Title: Tris-soluble proteins from Plasmodium chabaudi-infected mouse red blood cells, acute phase [1-326 of 3920]

This is the third step of a serial extraction of red cells from mice with acute Plasmodium chabaudi chabaudi AS infection. After removal of the host cytoplasm and vacuolar contents, the remaining material was lysed in Tris buffer to release soluble parasite cytoplasm. Host proteins remaining from earlier steps are carried along.

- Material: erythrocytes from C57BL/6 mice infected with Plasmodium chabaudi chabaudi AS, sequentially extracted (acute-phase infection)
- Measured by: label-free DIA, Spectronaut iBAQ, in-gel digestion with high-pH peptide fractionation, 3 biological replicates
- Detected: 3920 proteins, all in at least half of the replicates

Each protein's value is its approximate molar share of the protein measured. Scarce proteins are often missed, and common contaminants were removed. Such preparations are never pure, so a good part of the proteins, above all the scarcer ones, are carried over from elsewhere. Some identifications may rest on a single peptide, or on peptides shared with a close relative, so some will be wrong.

symbol	name	organism	amount (%)	seen_in
Actb	Actin, cytoplasmic 1	Mus musculus	14	3/3
Hba	Hemoglobin subunit alpha	Mus musculus	10	3/3
Hbb-b1	Hemoglobin subunit beta-1	Mus musculus	5.6	3/3
Mdh2	Malate dehydrogenase, mitochondrial	Mus musculus	2.2	3/3
PCHAS_0827000	parasitophorous vacuolar protein 5, putative	Plasmodium chabaudi	2	3/3
PCHAS_1344700	L-lactate dehydrogenase, putative	Plasmodium chabaudi	1.4	3/3
Prdx3	Thioredoxin-dependent peroxide reductase, mitochondrial	Mus musculus	1.2	3/3
Cpox	Oxygen-dependent coproporphyrinogen-III oxidase, mitochondrial	Mus musculus	1.1	3/3
Hbb-b2	Hemoglobin subunit beta-2	Mus musculus	1	3/3
Aldh2	Aldehyde dehydrogenase, mitochondrial	Mus musculus	0.99	3/3
Hspd1	60 kDa heat shock protein, mitochondrial	Mus musculus	0.84	3/3
Tpm1	Tropomyosin alpha-1 chain	Mus musculus	0.77	3/3
Tpm3	Tropomyosin alpha-3 chain	Mus musculus	0.74	3/3
Hspa5	Endoplasmic reticulum chaperone BiP	Mus musculus	0.7	3/3
Hspa8	Heat shock cognate 71 kDa protein	Mus musculus	0.68	3/3
PCHAS_1217200	peptidyl-prolyl cis-trans isomerase, putative	Plasmodium chabaudi	0.65	3/3
PCHAS_0513700	adenosine deaminase, putative	Plasmodium chabaudi	0.63	3/3
PCHAS_0203400	EELM2 domain-containing protein, putative	Plasmodium chabaudi	0.61	3/3
Eef1a1	Elongation factor 1-alpha 1	Mus musculus	0.6	3/3
Atp5po	ATP synthase peripheral stalk subunit OSCP, mitochondrial	Mus musculus	0.57	3/3
Got2	Aspartate aminotransferase, mitochondrial	Mus musculus	0.54	3/3
Cs	Citrate synthase, mitochondrial	Mus musculus	0.51	3/3
Ca2	Carbonic anhydrase 2	Mus musculus	0.49	3/3
PCHAS_0937500	fam-a protein	Plasmodium chabaudi	0.49	3/3
Aco2	Aconitate hydratase, mitochondrial	Mus musculus	0.47	3/3
Etfb	Electron transfer flavoprotein subunit beta	Mus musculus	0.47	3/3
Slc4a1	Band 3 anion transport protein	Mus musculus	0.47	3/3
Pck2	Phosphoenolpyruvate carboxykinase [GTP], mitochondrial	Mus musculus	0.46	3/3
Hspa9	Stress-70 protein, mitochondrial	Mus musculus	0.45	3/3
Add2	Beta-adducin	Mus musculus	0.41	3/3
Fech	Ferrochelatase, mitochondrial	Mus musculus	0.4	3/3
Calr	Calreticulin	Mus musculus	0.39	3/3
Cfl1	Cofilin-1	Mus musculus	0.35	3/3
Rps27a	Ubiquitin-ribosomal protein eS31 fusion protein	Mus musculus	0.35	2/3
Hsp90b1	Endoplasmin	Mus musculus	0.34	3/3
Ywhaz	14-3-3 protein zeta/delta	Mus musculus	0.34	3/3
OAT	Ornithine aminotransferase	Plasmodium chabaudi	0.33	3/3
Pdia3	Protein disulfide-isomerase A3	Mus musculus	0.31	3/3
PC000295.02.0	Adenosylhomocysteinase	Plasmodium chabaudi	0.31	3/3
Gapdh	Glyceraldehyde-3-phosphate dehydrogenase	Mus musculus	0.31	3/3
Prdx2	Peroxiredoxin-2	Mus musculus	0.3	3/3
Tuba1a	Tubulin alpha-1A chain	Mus musculus	0.3	2/3
Atp5f1b	ATP synthase F(1) complex catalytic subunit beta, mitochondrial	Mus musculus	0.3	3/3
Add1	Alpha-adducin	Mus musculus	0.3	3/3
Tubb4b	Tubulin beta-4B chain	Mus musculus	0.28	3/3
PCHAS_1307000	triosephosphate isomerase, putative	Plasmodium chabaudi	0.28	3/3
Etfa	Electron transfer flavoprotein subunit alpha, mitochondrial	Mus musculus	0.27	3/3
Epb42	Protein 4.2	Mus musculus	0.27	3/3
PCHAS_1306000	thioredoxin peroxidase 1, putative	Plasmodium chabaudi	0.27	3/3
Rps18	Small ribosomal subunit protein uS13	Mus musculus	0.25	3/3
Ppia	Peptidyl-prolyl cis-trans isomerase A	Mus musculus	0.25	3/3
PCHAS_1020200	60S ribosomal protein L7-3, putative	Plasmodium chabaudi	0.25	3/3
Actg1	Actin, cytoplasmic 2	Mus musculus	0.25	3/3
PC000391.02.0	Small ribosomal subunit protein uS2	Plasmodium chabaudi	0.25	3/3
Mpp1	55 kDa erythrocyte membrane protein	Mus musculus	0.24	3/3
Acadl	Long-chain specific acyl-CoA dehydrogenase, mitochondrial	Mus musculus	0.24	3/3
Atp5f1a	ATP synthase F(1) complex subunit alpha, mitochondrial	Mus musculus	0.24	3/3
Ak2	Adenylate kinase 2, mitochondrial	Mus musculus	0.24	3/3
Alb	Albumin	Mus musculus	0.22	3/3
Eno1	Alpha-enolase	Mus musculus	0.22	3/3
Rap1a	Ras-related protein Rap-1A	Mus musculus	0.22	3/3
PCHAS_1412200	M1-family alanyl aminopeptidase, putative	Plasmodium chabaudi	0.22	3/3
PCHAS_1439300	endoplasmin, putative	Plasmodium chabaudi	0.22	3/3
Fga	Fibrinogen alpha chain	Mus musculus	0.21	3/3
Acat1	Acetyl-CoA acetyltransferase, mitochondrial	Mus musculus	0.21	3/3
PCHAS_1313100	M17 leucyl aminopeptidase, putative	Plasmodium chabaudi	0.21	3/3
Sod2	Superoxide dismutase [Mn], mitochondrial	Mus musculus	0.21	3/3
Tfrc	Transferrin receptor protein 1	Mus musculus	0.2	3/3
Mpst	3-mercaptopyruvate sulfurtransferase	Mus musculus	0.2	3/3
Ctse	Cathepsin E	Mus musculus	0.2	3/3
PCHAS_1356500	60S ribosomal protein L6, putative	Plasmodium chabaudi	0.19	3/3
PCHAS_0730700	ran-specific GTPase-activating protein 1, putative	Plasmodium chabaudi	0.18	3/3
PCHAS_1013900	60S ribosomal protein L14, putative	Plasmodium chabaudi	0.18	3/3
Idh3a	Isocitrate dehydrogenase [NAD] subunit alpha, mitochondrial	Mus musculus	0.18	3/3
PCHAS_1034700	40S ribosomal protein S8e, putative	Plasmodium chabaudi	0.18	3/3
Ywhab	14-3-3 protein beta/alpha	Mus musculus	0.18	3/3
Shmt2	Serine hydroxymethyltransferase, mitochondrial	Mus musculus	0.18	3/3
Anxa5	Annexin A5	Mus musculus	0.17	3/3
Acadm	Medium-chain specific acyl-CoA dehydrogenase, mitochondrial	Mus musculus	0.17	3/3
PCHAS_1111000	inositol-3-phosphate synthase, putative	Plasmodium chabaudi	0.17	3/3
Fh	Fumarate hydratase, mitochondrial	Mus musculus	0.17	3/3
Alas2	5-aminolevulinate synthase, erythroid-specific, mitochondrial	Mus musculus	0.17	3/3
PCHAS_1117000	ribosomal protein L27a, putative	Plasmodium chabaudi	0.17	3/3
Blvrb	Flavin reductase (NADPH)	Mus musculus	0.17	3/3
Thbs1	Thrombospondin-1	Mus musculus	0.16	3/3
Acaa2	3-ketoacyl-CoA thiolase, mitochondrial	Mus musculus	0.16	3/3
Cltc	Clathrin heavy chain 1	Mus musculus	0.16	3/3
Anxa7	Annexin A7	Mus musculus	0.16	3/3
PCHAS_1452500	serine hydroxymethyltransferase, putative	Plasmodium chabaudi	0.16	3/3
Hspe1	10 kDa heat shock protein, mitochondrial	Mus musculus	0.16	3/3
Fgg	Fibrinogen gamma chain	Mus musculus	0.15	3/3
Rpl27	Large ribosomal subunit protein eL27	Mus musculus	0.15	3/3
Hsp90ab1	Heat shock protein HSP 90-beta	Mus musculus	0.15	3/3
Vcp	Transitional endoplasmic reticulum ATPase	Mus musculus	0.15	3/3
Ppif	Peptidyl-prolyl cis-trans isomerase F, mitochondrial	Mus musculus	0.15	3/3
Tufm	Elongation factor Tu, mitochondrial	Mus musculus	0.15	3/3
Rpl26	Large ribosomal subunit protein uL24	Mus musculus	0.15	3/3
Gpx1	Glutathione peroxidase 1	Mus musculus	0.15	3/3
Sdha	Succinate dehydrogenase [ubiquinone] flavoprotein subunit, mitochondrial	Mus musculus	0.15	3/3
Ppib	Peptidyl-prolyl cis-trans isomerase B	Mus musculus	0.14	3/3
P4hb	Protein disulfide-isomerase	Mus musculus	0.14	3/3
TCTP	Translationally-controlled tumor protein homolog	Plasmodium chabaudi	0.14	3/3
Rpl22	Large ribosomal subunit protein eL22	Mus musculus	0.14	3/3
Ank1	Ankyrin-1	Mus musculus	0.13	3/3
Rap1b	Ras-related protein Rap-1b	Mus musculus	0.13	3/3
PCHAS_0406400	60S ribosomal protein L7, putative	Plasmodium chabaudi	0.13	3/3
Rpl14	Large ribosomal subunit protein eL14	Mus musculus	0.13	3/3
Myl9	Myosin regulatory light polypeptide 9	Mus musculus	0.13	3/3
Pdia6	Protein disulfide-isomerase A6	Mus musculus	0.13	3/3
Ca1	Carbonic anhydrase 1	Mus musculus	0.12	3/3
Acss1	Acetyl-coenzyme A synthetase 2-like, mitochondrial	Mus musculus	0.12	3/3
PCHAS_1220000	heat shock protein 110, putative	Plasmodium chabaudi	0.12	3/3
Tmod1	Tropomodulin-1	Mus musculus	0.12	3/3
PCHAS_1118100	cell division cycle protein 48 homologue, putative	Plasmodium chabaudi	0.11	3/3
Mthfd1l	Monofunctional C1-tetrahydrofolate synthase, mitochondrial	Mus musculus	0.11	3/3
Oat	Ornithine aminotransferase, mitochondrial	Mus musculus	0.11	3/3
Epb41	Protein 4.1	Mus musculus	0.11	3/3
PCHAS_0901800	thioredoxin-like mero protein, putative	Plasmodium chabaudi	0.11	3/3
Glrx5	Glutaredoxin-related protein 5, mitochondrial	Mus musculus	0.11	3/3
Rpl6	Large ribosomal subunit protein eL6	Mus musculus	0.11	3/3
Actr2	Actin-related protein 2	Mus musculus	0.11	3/3
Tubb1	Tubulin beta-1 chain	Mus musculus	0.11	3/3
Rpl18	Large ribosomal subunit protein eL18	Mus musculus	0.11	3/3
C1qbp	Complement component 1 Q subcomponent-binding protein, mitochondrial	Mus musculus	0.11	3/3
Timp3	Metalloproteinase inhibitor 3	Mus musculus	0.11	3/3
Pitrm1	Presequence protease, mitochondrial	Mus musculus	0.11	3/3
PCHAS_1356600	elongation factor 1-gamma, putative	Plasmodium chabaudi	0.11	3/3
Bpgm	Bisphosphoglycerate mutase	Mus musculus	0.11	3/3
Pkm	Pyruvate kinase PKM	Mus musculus	0.11	3/3
Rpl35	Large ribosomal subunit protein uL29	Mus musculus	0.11	3/3
Arpc4	Actin-related protein 2/3 complex subunit 4	Mus musculus	0.11	3/3
Isg15	Ubiquitin-like protein ISG15	Mus musculus	0.11	3/3
Rpl13	Large ribosomal subunit protein eL13	Mus musculus	0.11	3/3
Arf1	ADP-ribosylation factor 1	Mus musculus	0.11	2/3
Rab14	Ras-related protein Rab-14	Mus musculus	0.1	3/3
Tuba4a	Tubulin alpha-4A chain	Mus musculus	0.1	3/3
PCHAS_1210900	PRE-binding protein, putative	Plasmodium chabaudi	0.1	3/3
Pfn1	Profilin-1	Mus musculus	0.1	3/3
PCHAS_0822000	inosine-5'-monophosphate dehydrogenase, putative	Plasmodium chabaudi	0.1	3/3
Treml1	Trem-like transcript 1 protein	Mus musculus	0.1	3/3
Sptan1	Spectrin alpha chain, non-erythrocytic 1	Mus musculus	0.1	3/3
Sdhb	Succinate dehydrogenase [ubiquinone] iron-sulfur subunit, mitochondrial	Mus musculus	0.1	3/3
PCHAS_0816700	ATP-dependent 6-phosphofructokinase, putative	Plasmodium chabaudi	0.1	3/3
Dmtn	Dematin	Mus musculus	0.099	3/3
Trap1	Heat shock protein 75 kDa, mitochondrial	Mus musculus	0.097	3/3
Stom	Stomatin	Mus musculus	0.097	3/3
PCHAS_1440000	cAMP-dependent protein kinase regulatory subunit, putative	Plasmodium chabaudi	0.095	3/3
Hadhb	Trifunctional enzyme subunit beta, mitochondrial	Mus musculus	0.095	3/3
Idh3g	Isocitrate dehydrogenase [NAD] subunit gamma 1, mitochondrial	Mus musculus	0.094	3/3
Dlst	Dihydrolipoyllysine-residue succinyltransferase component of 2-oxoglutarate dehydrogenase complex, mitochondrial	Mus musculus	0.09	3/3
Rpl5	Large ribosomal subunit protein uL18	Mus musculus	0.09	3/3
Myh9	Myosin-9	Mus musculus	0.089	3/3
Bcat2	Branched-chain-amino-acid aminotransferase, mitochondrial	Mus musculus	0.089	3/3
Ldha	L-lactate dehydrogenase A chain	Mus musculus	0.089	3/3
Flna	Filamin-A	Mus musculus	0.088	3/3
Pdhb	Pyruvate dehydrogenase E1 component subunit beta, mitochondrial	Mus musculus	0.087	3/3
Rpl7a	Large ribosomal subunit protein eL8	Mus musculus	0.087	3/3
PCHAS_0612800	succinyl-CoA ligase, putative	Plasmodium chabaudi	0.087	3/3
Alox12	Polyunsaturated fatty acid lipoxygenase ALOX12	Mus musculus	0.087	3/3
PCHAS_1361800	endoplasmic reticulum chaperone GRP170, putative	Plasmodium chabaudi	0.087	3/3
Ak3	GTP:AMP phosphotransferase AK3, mitochondrial	Mus musculus	0.086	3/3
Rpl3	Large ribosomal subunit protein uL3	Mus musculus	0.085	3/3
Rps14	Small ribosomal subunit protein uS11	Mus musculus	0.083	3/3
Rab1a	Ras-related protein Rab-1A	Mus musculus	0.083	3/3
PCHAS_0814500	elongation factor 1-beta, putative	Plasmodium chabaudi	0.083	3/3
Tagln2	Transgelin-2	Mus musculus	0.082	3/3
Ogdh	2-oxoglutarate dehydrogenase complex component E1	Mus musculus	0.081	3/3
Actr3	Actin-related protein 3	Mus musculus	0.081	3/3
PCHAS_0621600	Obg-like ATPase 1, putative	Plasmodium chabaudi	0.08	3/3
Ywhae	14-3-3 protein epsilon	Mus musculus	0.08	3/3
PCHAS_1321700	6-phosphogluconate dehydrogenase, decarboxylating, putative	Plasmodium chabaudi	0.08	3/3
Tf	Serotransferrin	Mus musculus	0.078	3/3
Ppox	Protoporphyrinogen oxidase	Mus musculus	0.078	3/3
PCHAS_1141900	nucleoside diphosphate kinase b, putative	Plasmodium chabaudi	0.078	3/3
Oxct1	Succinyl-CoA:3-ketoacid coenzyme A transferase 1, mitochondrial	Mus musculus	0.078	3/3
Sri	Sorcin	Mus musculus	0.077	3/3
PCHAS_1367500	lysine--tRNA ligase, putative	Plasmodium chabaudi	0.077	3/3
Rab27b	Ras-related protein Rab-27B	Mus musculus	0.077	3/3
Pnp	Purine nucleoside phosphorylase	Mus musculus	0.076	3/3
Itga2b	Integrin alpha-IIb	Mus musculus	0.076	3/3
PCHAS_0913000	dipeptidyl aminopeptidase 1, putative	Plasmodium chabaudi	0.076	3/3
Rac1	Ras-related C3 botulinum toxin substrate 1	Mus musculus	0.076	3/3
Spta1	Spectrin alpha chain, erythrocytic 1	Mus musculus	0.075	3/3
Prxl2a	Peroxiredoxin-like 2A	Mus musculus	0.075	3/3
Atp6v1a	V-type proton ATPase catalytic subunit A	Mus musculus	0.075	3/3
Rpl23a	Large ribosomal subunit protein uL23	Mus musculus	0.075	3/3
Sod1	Superoxide dismutase [Cu-Zn]	Mus musculus	0.074	3/3
Rps3	Small ribosomal subunit protein uS3	Mus musculus	0.074	3/3
Nsf	Vesicle-fusing ATPase	Mus musculus	0.074	3/3
Rpl7	Large ribosomal subunit protein uL30	Mus musculus	0.074	3/3
Rplp0	Large ribosomal subunit protein uL10	Mus musculus	0.074	3/3
Rps9	Small ribosomal subunit protein uS4	Mus musculus	0.074	3/3
Hmgcl	Hydroxymethylglutaryl-CoA lyase, mitochondrial	Mus musculus	0.074	3/3
Gypa	Glycophorin-A	Mus musculus	0.074	3/3
Ran	GTP-binding nuclear protein Ran	Mus musculus	0.074	3/3
Rpsa	Small ribosomal subunit protein uS2	Mus musculus	0.073	3/3
Clpp	ATP-dependent Clp protease proteolytic subunit, mitochondrial	Mus musculus	0.073	3/3
Ywhag	14-3-3 protein gamma	Mus musculus	0.073	3/3
Itgb3	Integrin beta-3	Mus musculus	0.073	3/3
Diras2	GTP-binding protein Di-Ras2	Mus musculus	0.072	2/3
Sucla2	Succinate--CoA ligase [ADP-forming] subunit beta, mitochondrial	Mus musculus	0.072	3/3
Aldh18a1	Delta-1-pyrroline-5-carboxylate synthase	Mus musculus	0.071	3/3
Pc	Pyruvate carboxylase, mitochondrial	Mus musculus	0.071	3/3
Rpl4	Large ribosomal subunit protein uL4	Mus musculus	0.071	3/3
PCHAS_1321400	aminopeptidase P, putative	Plasmodium chabaudi	0.071	3/3
Rack1	Small ribosomal subunit protein RACK1	Mus musculus	0.071	3/3
Rps7	Small ribosomal subunit protein eS7	Mus musculus	0.07	3/3
Vcl	Vinculin	Mus musculus	0.07	3/3
Rab11a	Ras-related protein Rab-11A	Mus musculus	0.07	2/3
PCHAS_1209700	eukaryotic translation initiation factor 2 subunit beta, putative	Plasmodium chabaudi	0.07	3/3
Rpl17	Large ribosomal subunit protein uL22	Mus musculus	0.069	3/3
Idh2	Isocitrate dehydrogenase [NADP], mitochondrial	Mus musculus	0.069	3/3
Hsp90aa1	Heat shock protein HSP 90-alpha	Mus musculus	0.069	3/3
Plek	Pleckstrin	Mus musculus	0.069	3/3
PCHAS_0416900	high molecular weight rhoptry protein 3, putative	Plasmodium chabaudi	0.068	3/3
Nfu1	NFU1 iron-sulfur cluster scaffold homolog, mitochondrial	Mus musculus	0.068	3/3
Tln1	Talin-1	Mus musculus	0.067	3/3
Rps25	Small ribosomal subunit protein eS25	Mus musculus	0.067	3/3
PCHAS_0818000	RNA-binding protein musashi, putative	Plasmodium chabaudi	0.066	3/3
PCHAS_0626100	fam-a protein	Plasmodium chabaudi	0.066	3/3
PCHAS_1446300	T-complex protein 1 subunit gamma, putative	Plasmodium chabaudi	0.065	3/3
Hibch	3-hydroxyisobutyryl-CoA hydrolase, mitochondrial	Mus musculus	0.065	3/3
PCHAS_0313000	T-complex protein 1 subunit theta, putative	Plasmodium chabaudi	0.064	3/3
Atp6v1b2	V-type proton ATPase subunit B, brain isoform	Mus musculus	0.064	3/3
PCHAS_0830500	high molecular weight rhoptry protein 2, putative	Plasmodium chabaudi	0.064	3/3
Prdx5	Peroxiredoxin-5, mitochondrial	Mus musculus	0.064	3/3
Erp29	Endoplasmic reticulum resident protein 29	Mus musculus	0.062	3/3
Rpl10a	Large ribosomal subunit protein uL1	Mus musculus	0.062	3/3
Gatd3	Glutamine amidotransferase-like class 1 domain-containing protein 3, mitochondrial	Mus musculus	0.062	3/3
Aqp1	Aquaporin-1	Mus musculus	0.062	3/3
Tpm4	Tropomyosin alpha-4 chain	Mus musculus	0.061	3/3
Sptb	Spectrin beta chain, erythrocytic	Mus musculus	0.061	3/3
Hk1	Hexokinase-1	Mus musculus	0.061	3/3
PCHAS_1426100	conserved protein, unknown function	Plasmodium chabaudi	0.06	3/3
PCHAS_1313500	M17 leucyl aminopeptidase, putative	Plasmodium chabaudi	0.06	3/3
Cpne1	Copine-1	Mus musculus	0.059	3/3
Suclg1	Succinate--CoA ligase [ADP/GDP-forming] subunit alpha, mitochondrial	Mus musculus	0.059	3/3
Acads	Short-chain specific acyl-CoA dehydrogenase, mitochondrial	Mus musculus	0.059	3/3
Arpc2	Actin-related protein 2/3 complex subunit 2	Mus musculus	0.057	3/3
Rps4x	Small ribosomal subunit protein eS4	Mus musculus	0.057	3/3
Dld	Dihydrolipoyl dehydrogenase, mitochondrial	Mus musculus	0.057	3/3
Hadha	Trifunctional enzyme subunit alpha, mitochondrial	Mus musculus	0.056	3/3
Arpc3	Actin-related protein 2/3 complex subunit 3	Mus musculus	0.055	3/3
Suclg2	Succinate--CoA ligase [GDP-forming] subunit beta, mitochondrial	Mus musculus	0.055	3/3
PCHAS_0107900	T-complex protein 1 subunit zeta, putative	Plasmodium chabaudi	0.054	3/3
Adh5	Alcohol dehydrogenase class-3	Mus musculus	0.054	3/3
PCHAS_0109700	transketolase, putative	Plasmodium chabaudi	0.054	3/3
Rpl31	Large ribosomal subunit protein eL31	Mus musculus	0.054	3/3
Slc25a5	ADP/ATP translocase 2	Mus musculus	0.054	3/3
PCHAS_0408500	asparagine synthetase [glutamine-hydrolyzing], putative	Plasmodium chabaudi	0.053	3/3
Actn1	Alpha-actinin-1	Mus musculus	0.053	3/3
Rpl21	Large ribosomal subunit protein eL21	Mus musculus	0.053	3/3
Mthfd2	Bifunctional methylenetetrahydrofolate dehydrogenase/cyclohydrolase, mitochondrial	Mus musculus	0.053	3/3
Ces2c	Acylcarnitine hydrolase	Mus musculus	0.053	3/3
PCHAS_0825100	polyadenylate-binding protein 2, putative	Plasmodium chabaudi	0.052	3/3
Ywhah	14-3-3 protein eta	Mus musculus	0.052	3/3
Nadk2	NAD kinase 2, mitochondrial	Mus musculus	0.052	3/3
Fermt3	Fermitin family homolog 3	Mus musculus	0.052	3/3
Rab5a	Ras-related protein Rab-5A	Mus musculus	0.051	3/3
Aldoa	Fructose-bisphosphate aldolase A	Mus musculus	0.051	3/3
Rab8a	Ras-related protein Rab-8A	Mus musculus	0.05	3/3
Me2	NAD-dependent malic enzyme, mitochondrial	Mus musculus	0.05	3/3
Rsad2	S-adenosylmethionine-dependent nucleotide dehydratase RSAD2	Mus musculus	0.05	3/3
Cat	Catalase	Mus musculus	0.05	3/3
Hyou1	Hypoxia up-regulated protein 1	Mus musculus	0.049	3/3
Pdha1	Pyruvate dehydrogenase E1 component subunit alpha, somatic form, mitochondrial	Mus musculus	0.048	3/3
Rpl10	Large ribosomal subunit protein uL16	Mus musculus	0.048	3/3
Prdx1	Peroxiredoxin-1	Mus musculus	0.048	3/3
Mrps25	Small ribosomal subunit protein mS25	Mus musculus	0.047	3/3
Rab11b	Ras-related protein Rab-11B	Mus musculus	0.047	3/3
Clybl	Citramalyl-CoA lyase, mitochondrial	Mus musculus	0.046	3/3
Eci1	Enoyl-CoA delta isomerase 1, mitochondrial	Mus musculus	0.046	3/3
PCHAS_0803700	40S ribosomal protein S29, putative	Plasmodium chabaudi	0.046	3/3
Arhgdia	Rho GDP-dissociation inhibitor 1	Mus musculus	0.046	3/3
Rps20	Small ribosomal subunit protein uS10	Mus musculus	0.046	3/3
Lonp1	Lon protease homolog, mitochondrial	Mus musculus	0.046	3/3
Bsg	Basigin	Mus musculus	0.046	3/3
Stx8	Syntaxin-8	Mus musculus	0.045	3/3
Rps16	Small ribosomal subunit protein uS9	Mus musculus	0.045	3/3
Fahd1	Oxaloacetate tautomerase FAHD1, mitochondrial	Mus musculus	0.045	3/3
H1-2	Histone H1.2	Mus musculus	0.045	3/3
Rhoa	Transforming protein RhoA	Mus musculus	0.045	3/3
PCHAS_1312100	histidine--tRNA ligase, putative	Plasmodium chabaudi	0.045	3/3
PCHAS_0920700	ethanolamine kinase, putative	Plasmodium chabaudi	0.045	3/3
Gda	Guanine deaminase	Mus musculus	0.045	3/3
PCHAS_1363200	isocitrate dehydrogenase	Plasmodium chabaudi	0.044	3/3
Tuba1c	Tubulin alpha-1C chain	Mus musculus	0.044	3/3
PCHAS_0809400	proteasome activator 28, putative	Plasmodium chabaudi	0.044	3/3
Pycr2	Pyrroline-5-carboxylate reductase 2	Mus musculus	0.044	3/3
Tsfm	Elongation factor Ts, mitochondrial	Mus musculus	0.043	3/3
PCHAS_1242700	Hsc70-interacting protein, putative	Plasmodium chabaudi	0.043	3/3
Nme2	Nucleoside diphosphate kinase B	Mus musculus	0.042	3/3
PCHAS_1369800	thioredoxin-related protein, putative	Plasmodium chabaudi	0.042	3/3
PCHAS_1442700	ubiquitin-activating enzyme E1, putative	Plasmodium chabaudi	0.042	3/3
Hagh	Hydroxyacylglutathione hydrolase, mitochondrial	Mus musculus	0.042	3/3
PCHAS_0310800	asparagine--tRNA ligase, putative	Plasmodium chabaudi	0.042	3/3
Rpl9	Large ribosomal subunit protein uL6	Mus musculus	0.042	3/3
Rab18	Ras-related protein Rab-18	Mus musculus	0.042	3/3
Rps8	Small ribosomal subunit protein eS8	Mus musculus	0.042	3/3
Gp1bb	Platelet glycoprotein Ib beta chain	Mus musculus	0.041	3/3
PCHAS_1334300	26S proteasome regulatory subunit RPN2, putative	Plasmodium chabaudi	0.041	3/3
Eif5a	Eukaryotic translation initiation factor 5A-1	Mus musculus	0.041	3/3
Rasa3	Ras GTPase-activating protein 3	Mus musculus	0.041	3/3
Arhgdib	Rho GDP-dissociation inhibitor 2	Mus musculus	0.041	3/3
Htra2	Serine protease HTRA2, mitochondrial	Mus musculus	0.041	3/3
Acadvl	Very long-chain specific acyl-CoA dehydrogenase, mitochondrial	Mus musculus	0.04	3/3
Prdx6	Peroxiredoxin-6	Mus musculus	0.04	3/3
PCHAS_1320700	HSP90 co-chaperone p23, putative	Plasmodium chabaudi	0.04	3/3
Rpl19	Large ribosomal subunit protein eL19	Mus musculus	0.04	3/3
Bin2	Bridging integrator 2	Mus musculus	0.04	3/3
PCHAS_0606600	eukaryotic translation initiation factor 3 subunit C, putative	Plasmodium chabaudi	0.04	3/3
Hspa2	Heat shock-related 70 kDa protein 2	Mus musculus	0.04	3/3
Pura	Transcriptional activator protein Pur-alpha	Mus musculus	0.04	3/3
Pdia4	Protein disulfide-isomerase A4	Mus musculus	0.04	3/3
Eif4a1	Eukaryotic initiation factor 4A-I	Mus musculus	0.039	3/3
PCHAS_0625900	fam-a protein	Plasmodium chabaudi	0.039	3/3
Gatm	Glycine amidinotransferase, mitochondrial	Mus musculus	0.039	3/3
PCHAS_1011400	Hsp70/Hsp90 organizing protein, putative	Plasmodium chabaudi	0.038	3/3
Cap1	Adenylyl cyclase-associated protein 1	Mus musculus	0.038	3/3
PC000072.01.0	Adenylosuccinate synthetase	Plasmodium chabaudi	0.038	3/3
PCHAS_1021000	peptidyl-prolyl cis-trans isomerase, putative	Plasmodium chabaudi	0.038	3/3
Pabpc1	Polyadenylate-binding protein 1	Mus musculus	0.038	3/3
Pa2g4	Proliferation-associated protein 2G4	Mus musculus	0.038	3/3
Hsd17b10	3-hydroxyacyl-CoA dehydrogenase type-2	Mus musculus	0.038	3/3
Rsu1	Ras suppressor protein 1	Mus musculus	0.038	3/3
Lap3	Cytosol aminopeptidase	Mus musculus	0.037	3/3

Cytoplasmic actin and haemoglobin lead the list. Parasite metabolic enzymes are well represented, including lactate dehydrogenase, triosephosphate isomerase, adenosine deaminase and adenosylhomocysteinase. Host mitochondrial enzymes and red cell skeleton proteins (band 3, adducins, protein 4.2) show that the fraction is not purely parasite-derived.